== QCR8 (Cytochrome b-c1 complex subunit 8), Pleurotus ostreatus ==

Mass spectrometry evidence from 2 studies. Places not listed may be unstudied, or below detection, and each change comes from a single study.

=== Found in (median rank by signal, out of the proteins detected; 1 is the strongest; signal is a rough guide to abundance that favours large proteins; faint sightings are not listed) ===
cultured cells: no. 900 of 3500 (2 studies, 740 to 1100)

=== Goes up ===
xylose only vs glucose only as carbon source [Pleurotus ostreatus mycelium grown in submerged culture]: 1.6x (n=2)
30% glucose/70% xylose vs glucose only as carbon source [Pleurotus ostreatus mycelium grown in submerged culture]: 1.6x (n=2)